# FTSHI1 (Probable inactive ATP-dependent zinc metalloprotease FTSHI 1, chloroplastic) in Arabidopsis thaliana

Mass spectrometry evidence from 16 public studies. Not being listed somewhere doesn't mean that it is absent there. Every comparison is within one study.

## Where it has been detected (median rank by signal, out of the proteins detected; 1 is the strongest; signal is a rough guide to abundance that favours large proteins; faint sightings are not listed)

- shoot [#1600 of 5200 (2 studies, 420 to 2700)]
- whole plant [#2400 of 7500 (2 studies, 2300 to 2400)]
- seedling [#2400 of 4600 (7 studies, 1500 to 3100)]
- seed [#4400 of 7800 (1 study)]

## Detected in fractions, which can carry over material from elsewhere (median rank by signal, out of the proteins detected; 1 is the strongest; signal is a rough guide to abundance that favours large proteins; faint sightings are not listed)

- inflorescence, nuclei-enriched extract [#880 of 3200 (1 study)]

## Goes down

- pNHP2 line vs wild type, in leaves of 28-day-old Arabidopsis thaliana plants: 1.9x (n=3)
- nitrogen starvation vs control with nitrogen, in atg5 knockout, in Arabidopsis thaliana plants: quantified only in atg5 control (n=4)

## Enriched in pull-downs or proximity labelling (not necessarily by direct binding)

- NRPD1-3xFLAG pull-down vs nrpd1-3 mutant without tag, in anti-FLAG pull-downs from flowers of Arabidopsis thaliana: 2.9x (n=3)
- Tic22-TurboID vs no TurboID, Col-0, high light, in streptavidin pull-downs of biotinylated proteins from leaves of Arabidopsis thaliana plants: 9.3x (n=3)